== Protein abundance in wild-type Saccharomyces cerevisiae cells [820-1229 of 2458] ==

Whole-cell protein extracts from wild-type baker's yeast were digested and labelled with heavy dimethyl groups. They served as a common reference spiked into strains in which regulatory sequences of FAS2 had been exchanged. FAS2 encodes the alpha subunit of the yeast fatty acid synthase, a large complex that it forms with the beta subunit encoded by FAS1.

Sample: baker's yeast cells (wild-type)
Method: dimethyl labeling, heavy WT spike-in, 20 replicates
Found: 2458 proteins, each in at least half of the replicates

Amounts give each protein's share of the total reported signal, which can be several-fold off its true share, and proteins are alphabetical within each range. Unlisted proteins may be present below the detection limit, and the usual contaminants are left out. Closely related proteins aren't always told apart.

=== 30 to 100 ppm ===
gene	description
AAH1	Adenine deaminase
AIM17	Probable oxidoreductase AIM17
AIM45	Probable electron transfer flavoprotein subunit alpha, mitochondrial
AKR1	Palmitoyltransferase AKR1
ALD3	Aldehyde dehydrogenase [NAD(P)+] 2
AMD1	AMP deaminase
ARC18	Actin-related protein 2/3 complex subunit 3
ARC19	Actin-related protein 2/3 complex subunit 4
ARC40	Actin-related protein 2/3 complex subunit 1
ARO9	Aromatic amino acid aminotransferase 2
ARP9	Actin-like protein ARP9
ATP14	ATP synthase subunit H, mitochondrial
ATP15	ATP synthase subunit epsilon, mitochondrial
AYR1	NADPH-dependent 1-acyldihydroxyacetone phosphate reductase
BAR1	Barrierpepsin
BCP1	Protein BCP1
BDH1	(R,R)-butanediol dehydrogenase
BEM2	GTPase-activating protein BEM2/IPL2
BFR2	Protein BFR2
BLM10	Proteasome activator BLM10
BMS1	Ribosome biogenesis protein BMS1
BNA3	Probable kynurenine--oxoglutarate transaminase BNA3
BRE5	UBP3-associated protein BRE5
CBC2	Nuclear cap-binding protein subunit 2
CBF1	Centromere-binding protein 1
CCR4	CCR4-Not complex 3'-5'-exoribonuclease subunit Ccr4
CDC10	Cell division control protein 10
CDC28	Cyclin-dependent kinase 1
CDC53	Cell division control protein 53
CEX1	Cytoplasmic export protein 1
CHD1	Chromo domain-containing protein 1
CHO2	Phosphatidylethanolamine N-methyltransferase
CHS5	Chitin biosynthesis protein CHS5
CIR1	Probable electron transfer flavoprotein subunit beta
CKA2	Casein kinase II subunit alpha'
CNB1	Calcineurin subunit B
COX6	Cytochrome c oxidase subunit 6, mitochondrial
CPA1	Carbamoyl phosphate synthase arginine-specific small chain
CTR1	Copper transport protein CTR1
CTT1	Catalase T
CUB1	Cu(2+) suppressing and bleomycin sensitive protein 1
CUE5	Ubiquitin-binding protein CUE5
CWH41	Mannosyl-oligosaccharide glucosidase
CYC1	Cytochrome c isoform 1
CYT1	Cytochrome c1, heme protein, mitochondrial
DBP10	ATP-dependent RNA helicase DBP10
DBP6	ATP-dependent RNA helicase DBP6
DBP9	ATP-dependent RNA helicase DBP9
DCP2	m7GpppN-mRNA hydrolase
DIM1	Dimethyladenosine transferase
DIP2	U3 small nucleolar RNA-associated protein 12
DIS3	Exosome complex exonuclease DIS3
DLD1	D-lactate dehydrogenase [cytochrome] 1, mitochondrial
DLD2	D-2-hydroxyglutarate--pyruvate transhydrogenase DLD2
DOP1	Protein DOP1
DPH5	Diphthine methyl ester synthase
DPL1	Sphingosine-1-phosphate lyase
DRE2	Fe-S cluster assembly protein DRE2
DSK2	Ubiquitin domain-containing protein DSK2
DST1	Transcription elongation factor S-II
DUR1,2	Urea amidolyase
EBP2	rRNA-processing protein EBP2
ECM16	Probable ATP-dependent RNA helicase DHR1
EDC3	Enhancer of mRNA-decapping protein 3
EFM5	Protein-lysine N-methyltransferase EFM5
ELP3	Elongator complex protein 3
EMC1	ER membrane protein complex subunit 1
EMC5	ER membrane protein complex subunit 5
EMG1	Ribosomal RNA small subunit methyltransferase NEP1
EMP24	Endosomal protein P24B
EMW1	Essential for maintenance of the cell wall protein 1
END3	Actin cytoskeleton-regulatory complex protein END3
ENP2	Ribosome biogenesis protein ENP2
ENT3	Epsin-3
ENT5	Epsin-5
ERG12	Mevalonate kinase
ERG2	C-8 sterol isomerase ERG2
ERG26	Sterol-4-alpha-carboxylate 3-dehydrogenase ERG26, decarboxylating
ERG4	Delta(24(24(1)))-sterol reductase ERG4
ERG5	C-22 sterol desaturase ERG5
ERO1	Endoplasmic oxidoreductin-1
ERP1	Protein ERP1
ERV25	Endoplasmic reticulum vesicle protein 25
ERV29	ER-derived vesicles protein ERV29
ERV46	ER-derived vesicles protein ERV46
ESF1	Pre-rRNA-processing protein ESF1
EXG1	Glucan 1,3-beta-glucosidase I/II
FES1	Hsp70 nucleotide exchange factor FES1
FET3	Iron transport multicopper oxidase FET3
FOL2	GTP cyclohydrolase 1
FRA1	Putative Xaa-Pro aminopeptidase FRA1
GBP2	Serine/arginine (SR)-type shuttling mRNA binding protein GBP2
GCD2	Translation initiation factor eIF2B subunit delta
GCD6	Translation initiation factor eIF2B subunit epsilon
GCD7	Translation initiation factor eIF2B subunit beta
GCV1	Aminomethyltransferase, mitochondrial
GCV2	Glycine dehydrogenase (decarboxylating), mitochondrial
GET2	Golgi to ER traffic protein 2
GET4	Golgi to ER traffic protein 4
GGC1	Mitochondrial GTP/GDP carrier protein 1
GLC7	Serine/threonine-protein phosphatase PP1-2
GLC8	Protein GLC8
GLO2	Hydroxyacylglutathione hydrolase, cytoplasmic isozyme
GNP1	High-affinity glutamine permease
GPX2	Glutathione peroxidase-like peroxiredoxin 2
GRX3	Monothiol glutaredoxin-3
GRX5	Monothiol glutaredoxin-5, mitochondrial
GSH1	Glutamate--cysteine ligase
GSH2	Glutathione synthetase GSH2
GSY2	Glycogen [starch] synthase isoform 2
GTT1	Glutathione S-transferase 1
HEF3	Elongation factor 3B
HEK2	Heterogeneous nuclear rnp K-like protein 2
HEM1	5-aminolevulinate synthase, mitochondrial
HEM13	Oxygen-dependent coproporphyrinogen-III oxidase
HEM2	Delta-aminolevulinic acid dehydratase
HGH1	Protein HGH1
HIS5	Histidinol-phosphate aminotransferase
HMG1	3-hydroxy-3-methylglutaryl-coenzyme A reductase 1
HMT1	Protein arginine N-methyltransferase 1
HOC1	Putative glycosyltransferase HOC1
HOG1	Mitogen-activated protein kinase HOG1
HSP42	Heat shock protein 42
HSP78	Heat shock protein 78, mitochondrial
HTZ1	Histone H2A.Z
HYR1	Glutathione peroxidase-like peroxiredoxin HYR1
IDP2	Isocitrate dehydrogenase [NADP] cytoplasmic
INP53	Polyphosphatidylinositol phosphatase INP53
IST2	Increased sodium tolerance protein 2
KAP104	Importin subunit beta-2
KEL3	Kelch repeat-containing protein 3
KGD2	Dihydrolipoyllysine-residue succinyltransferase component of 2-oxoglutarate dehydrogenase complex, mitochondrial
KRE6	Beta-glucan synthesis-associated protein KRE6
KTR1	Alpha-1,2 mannosyltransferase KTR1
KTR3	Probable mannosyltransferase KTR3
LAP2	Leucine aminopeptidase 2
LAS17	Proline-rich protein LAS17
LCB1	Serine palmitoyltransferase 1
LCB2	Serine palmitoyltransferase 2
LEU9	2-isopropylmalate synthase 2, mitochondrial
LHS1	Heat shock protein 70 homolog LHS1
LOC1	60S ribosomal subunit assembly/export protein LOC1
LSM6	LSM complex subunit LSM6
LYS1	Saccharopine dehydrogenase [NAD(+), L-lysine-forming]
MAK5	ATP-dependent RNA helicase MAK5
MAS2	Mitochondrial-processing peptidase subunit alpha
MCA1	Metacaspase-1
MCM4	DNA replication licensing factor MCM4
MCR1	NADH-cytochrome b5 reductase 2
MDH2	Malate dehydrogenase, cytoplasmic
MDJ1	DnaJ homolog 1, mitochondrial
MDM38	Mitochondrial distribution and morphology protein 38
MDY2	Ubiquitin-like protein MDY2
MEC1	Serine/threonine-protein kinase MEC1
MET18	DNA repair/transcription protein MET18/MMS19
MET22	3'(2'),5'-bisphosphate nucleotidase
MEX67	mRNA export factor MEX67
MIC60	MICOS complex subunit MIC60
MLP1	Protein MLP1
MLS1	Malate synthase 1
MNN11	Probable alpha-1,6-mannosyltransferase MNN11
MOT2	General negative regulator of transcription subunit 4
MPP10	U3 small nucleolar RNA-associated protein MPP10
MRD1	Multiple RNA-binding domain-containing protein 1
MSC7	Putative aldehyde dehydrogenase-like protein YHR039C
MSD1	Aspartate--tRNA ligase, mitochondrial
MSH6	DNA mismatch repair protein MSH6
MTD1	Methylenetetrahydrofolate dehydrogenase [NAD(+)]
MYO5	Myosin-5
NAB3	Nuclear polyadenylated RNA-binding protein 3
NAM7	ATP-dependent helicase NAM7
NCE103	Carbonic anhydrase
NDI1	Rotenone-insensitive NADH-ubiquinone oxidoreductase, mitochondrial
NFU1	NifU-like protein, mitochondrial
NIC96	Nucleoporin NIC96
NIT3	Omega-amidase NIT3
NMA111	Pro-apoptotic serine protease NMA111
NMD3	60S ribosomal export protein NMD3
NMT1	Glycylpeptide N-tetradecanoyltransferase
NOC3	Nucleolar complex-associated protein 3
NOP10	H/ACA ribonucleoprotein complex subunit NOP10
NOP14	Nucleolar complex protein 14
NOP6	Nucleolar protein 6
NOP9	Nucleolar protein 9
NOT3	General negative regulator of transcription subunit 3
NOT5	General negative regulator of transcription subunit 5
NPA3	GPN-loop GTPase 1
NPL6	Chromatin structure-remodeling complex subunit RSC7
NRK1	Nicotinamide riboside kinase
NSA2	Ribosome biogenesis protein NSA2
NSG1	Protein NSG1
NTH1	Cytosolic neutral trehalase
NUP116	Nucleoporin NUP116/NSP116
NUP133	Nucleoporin NUP133
NUP159	Nucleoporin NUP159
NUP188	Nucleoporin NUP188
NUP57	Nucleoporin NUP57
NUP60	Nucleoporin NUP60
NVJ2	Nucleus-vacuole junction protein 2
OAC1	Mitochondrial oxaloacetate transport protein
ORM2	Protein ORM2
OSH6	Oxysterol-binding protein homolog 6
OSH7	Oxysterol-binding protein homolog 7
OST1	Dolichyl-diphosphooligosaccharide--protein glycosyltransferase subunit 1
OST3	Dolichyl-diphosphooligosaccharide--protein glycosyltransferase subunit 3
OXP1	5-oxoprolinase
PAF1	RNA polymerase II-associated protein 1
PAM17	Presequence translocated-associated motor subunit PAM17, mitochondrial
PAN5	2-dehydropantoate 2-reductase
PAT1	Deadenylation-dependent mRNA-decapping factor PAT1
PBI2	Protease B inhibitor 2
PBP1	PAB1-binding protein 1
PBP4	Protein PBP4
PCM1	Phosphoacetylglucosamine mutase
PCS60	Oxalate--CoA ligase
PDR1	Transcription factor PDR1
PDX1	Pyruvate dehydrogenase complex protein X component, mitochondrial
PEP1	Vacuolar protein sorting/targeting protein VPS10
PFD1	Prefoldin subunit 1
PGA2	Processing of GAS1 and ALP protein 2
PHB1	Prohibitin-1
PHB2	Prohibitin-2
PHO3	Constitutive acid phosphatase
PHO8	Repressible alkaline phosphatase
PIM1	Lon protease homolog, mitochondrial
PIN3	[PSI+] inducibility protein 3
PIN4	RNA-binding protein PIN4
PMR1	Calcium-transporting ATPase 1
PMT4	Dolichyl-phosphate-mannose--protein mannosyltransferase 4
POL5	rDNA transcriptional regulator POL5
POM152	Nucleoporin POM152
PPH22	Serine/threonine-protein phosphatase PP2A-2 catalytic subunit
PPS1	Dual specificity protein phosphatase PPS1
PPT1	Serine/threonine-protein phosphatase T
PPX1	Polyphosphatase
PRE1	Proteasome subunit beta type-4
PRE2	Proteasome subunit beta type-5
PRE6	Proteasome subunit alpha type-4
PRO1	Glutamate 5-kinase
PRS3	Ribose-phosphate pyrophosphokinase 3
PRS4	Ribose-phosphate pyrophosphokinase 4
PSG1	PMA1 stabilization in the Golgi protein 1
PSP2	Protein PSP2
PTC3	Protein phosphatase 2C homolog 3
PTK2	Serine/threonine-protein kinase PTK2/STK2
PUP1	Proteasome subunit beta type-2
PUP3	Proteasome subunit beta type-3
PUS1	tRNA pseudouridine synthase 1
PUS7	Multisubstrate pseudouridine synthase 7
PYC1	Pyruvate carboxylase 1
QNS1	Glutamine-dependent NAD(+) synthetase
RAP1	DNA-binding protein RAP1
RAT1	5'-3' exoribonuclease 2
RBG1	Ribosome-interacting GTPase 1
RBG2	Ribosome-interacting GTPase 2
RCK2	Serine/threonine-protein kinase RCK2
RDI1	Rho GDP-dissociation inhibitor
REB1	DNA-binding protein REB1
RER1	Protein RER1
RET3	Coatomer subunit zeta
RFA1	Replication factor A protein 1
RFA3	Replication factor A protein 3
RFC2	Replication factor C subunit 2
RHO3	GTP-binding protein RHO3
RIB3	3,4-dihydroxy-2-butanone 4-phosphate synthase
RIB4	6,7-dimethyl-8-ribityllumazine synthase
RIO2	Serine/threonine-protein kinase RIO2
RLP24	Ribosome biogenesis protein RLP24
RLP7	Ribosome biogenesis protein RLP7
RPA14	DNA-directed RNA polymerase I subunit RPA14
RPC10	DNA-directed RNA polymerases I, II, and III subunit RPABC4
RPC19	DNA-directed RNA polymerases I and III subunit RPAC2
RPF2	Ribosome biogenesis protein RPF2
RPL14B	Large ribosomal subunit protein eL14B
RPL29	Large ribosomal subunit protein eL29
RPL37B	Large ribosomal subunit protein eL37B
RPN10	26S proteasome regulatory subunit RPN10
RPO26	DNA-directed RNA polymerases I, II, and III subunit RPABC2
RPO31	DNA-directed RNA polymerase III subunit RPC1
RQC2	Ribosome quality control complex subunit 2
RRP1	Ribosomal RNA-processing protein 1
RRP3	ATP-dependent rRNA helicase RRP3
RRP6	Exosome complex exonuclease RRP6
RSC4	Chromatin structure-remodeling complex subunit RSC4
RSN1	Uncharacterized protein RSN1
RTG2	Retrograde regulation protein 2
RTT102	Regulator of Ty1 transposition protein 102
SAS10	Something about silencing protein 10
SBH2	Protein transport protein SBH2
SCD6	Protein SCD6
SCS7	Ceramide very long chain fatty acid hydroxylase SCS7
SDA1	Protein SDA1
SDH1	Succinate dehydrogenase [ubiquinone] flavoprotein subunit, mitochondrial
SDH2	Succinate dehydrogenase [ubiquinone] iron-sulfur subunit, mitochondrial
SDH3	Succinate dehydrogenase [ubiquinone] cytochrome b subunit, mitochondrial
SEC28	Coatomer subunit epsilon
SEC3	Exocyst complex component SEC3
SEC65	Signal recognition particle subunit SEC65
SEC66	Translocation protein SEC66
SER33	D-3-phosphoglycerate dehydrogenase 2
SEY1	Protein SEY1
SFB3	SED5-binding protein 3
SFH5	Phosphatidylinositol transfer protein SFH5
SHE10	Outer spore wall assembly protein SHE10
SHS1	Seventh homolog of septin 1
SIN3	Transcriptional regulatory protein SIN3
SKI2	Antiviral helicase SKI2
SKI3	Superkiller protein 3
SKP1	Suppressor of kinetochore protein 1
SLC1	1-acyl-sn-glycerol-3-phosphate acyltransferase
SLY1	Protein SLY1
SMI1	Cell wall assembly regulator SMI1
SNF1	Carbon catabolite-derepressing protein kinase
SOD2	Superoxide dismutase [Mn], mitochondrial
SOF1	Protein SOF1
SOL1	6-phosphogluconolactonase-like protein 1
SOL3	6-phosphogluconolactonase 3
SPA2	Protein SPA2
SPB1	27S pre-rRNA (guanosine(2922)-2'-O)-methyltransferase
SPC110	Spindle pole body component 110
SPN1	Transcription factor SPN1
SRM1	Guanine nucleotide exchange factor SRM1
SRP101	Signal recognition particle receptor subunit alpha homolog
SRP40	Suppressor protein SRP40
SRP72	Signal recognition particle subunit SRP72
SSP120	Protein SSP120
STE2	Pheromone alpha factor receptor
STE23	A-factor-processing enzyme
SVL3	Styryl dye vacuolar localization protein 3
SXM1	Importin beta SMX1
TAT1	Valine/tyrosine/tryptophan amino-acid permease 1
TCB2	Tricalbin-2
TED1	Protein TED1
TFG1	Transcription initiation factor IIF subunit alpha
THO1	Protein THO1
TIF4632	Eukaryotic initiation factor 4F subunit p130
TIM11	ATP synthase subunit e, mitochondrial
TIM13	Mitochondrial import inner membrane translocase subunit TIM13
TIM23	Mitochondrial import inner membrane translocase subunit TIM23
TIM44	Mitochondrial import inner membrane translocase subunit TIM44
TIM8	Mitochondrial import inner membrane translocase subunit TIM8
TMA17	Translation machinery-associated protein 17
TMA22	Translation machinery-associated protein 22
TMA46	Translation machinery-associated protein 46
TOH1	Probable circularly permuted 1,3-beta-glucanase YJL171C
TOM1	E3 ubiquitin-protein ligase TOM1
TOM20	Mitochondrial import receptor subunit TOM20
TOM5	Mitochondrial import receptor subunit TOM5
TOS1	Probable circularly permuted 1,3-beta-glucanase TOS1
TPD3	Protein phosphatase PP2A regulatory subunit A
TPK2	cAMP-dependent protein kinase type 2
TRM3	tRNA (guanosine(18)-2'-O)-methyltransferase
TSR1	Ribosome biogenesis protein TSR1
TSR4	20S rRNA accumulation protein 4
TWF1	Twinfilin-1
TY1B-ML2/TY1B-A	Transposon Ty1-ML2 Gag-Pol polyprotein
TY1B-MR1/TY1B-BL	Transposon Ty1-MR1 Gag-Pol polyprotein
TY1B-PR2/TY1B-ML1/TY1B-DR5	Transposon Ty1-PR2 Gag-Pol polyprotein
TY2B-LR1/TY2B-OR2/TY2B-GR1/…	Transposon Ty2-LR1 Gag-Pol polyprotein
UBC13	Ubiquitin-conjugating enzyme E2 13
UBP1	Ubiquitin carboxyl-terminal hydrolase 1
UBP2	Ubiquitin carboxyl-terminal hydrolase 2
UFD2	E4 ubiquitin-protein ligase UFD2
UGA1	4-aminobutyrate aminotransferase
URB1	Nucleolar pre-ribosomal-associated protein 1
USO1	Intracellular protein transport protein USO1
UTH1	Probable secreted beta-glucosidase UTH1
UTP13	U3 small nucleolar RNA-associated protein 13
UTP14	U3 small nucleolar RNA-associated protein 14
UTP15	U3 small nucleolar RNA-associated protein 15
UTP21	U3 small nucleolar RNA-associated protein 21
UTP6	U3 small nucleolar RNA-associated protein 6
UTP7	U3 small nucleolar RNA-associated protein 7
UTP8	U3 small nucleolar RNA-associated protein 8
UTR2	Congo red hypersensitive protein 2
VAC8	Vacuolar protein 8
VBA4	Vacuolar basic amino acid transporter 4
VMA7	V-type proton ATPase subunit F
VPS13	Intermembrane lipid transfer protein VPS13
VPS21	Vacuolar protein sorting-associated protein 21
VPS30	Vacuolar protein sorting-associated protein 30
VPS74	Vacuolar protein sorting-associated protein 74
VRP1	Verprolin
YAR1	Ankyrin repeat-containing protein YAR1
YBR056W	Uncharacterized glycosyl hydrolase YBR056W
YBR085C-A	Uncharacterized protein YBR085C-A
YCF1	Metal resistance protein YCF1
YCK1	Casein kinase I homolog 1
YCR051W	Ankyrin repeat-containing protein YCR051W
YGL039W	Putative uncharacterized oxidoreductase YGL039W
YGL242C	Ankyrin repeat-containing protein YGL242C
YGR130C	Uncharacterized protein YGR130C
YIP3	Prenylated Rab acceptor 1
YJL068C	S-formylglutathione hydrolase
YKE2	Prefoldin subunit 6
YKL033W-A	Probable pseudouridine-5'-phosphatase YKL033W-A
YLR225C	Uncharacterized SVF1-like protein YLR225C
YME1	Mitochondrial inner membrane i-AAA protease supercomplex subunit YME1
YML131W	Uncharacterized membrane protein YML131W
YMR074C	Uncharacterized protein YMR074C
YNL108C	Uncharacterized protein YNL108C
YNL208W	Uncharacterized protein YNL208W
YOL057W	Probable dipeptidyl peptidase 3
YOL098C	Uncharacterized protein YOL098C
YPD1	Phosphorelay intermediate protein YPD1
YPR127W	Putative pyridoxal reductase
YSA1	ADP-ribose pyrophosphatase
YTM1	Ribosome biogenesis protein YTM1
YVH1	Tyrosine-protein phosphatase YVH1
ZRC1	Vacuolar zinc transporter ZRC1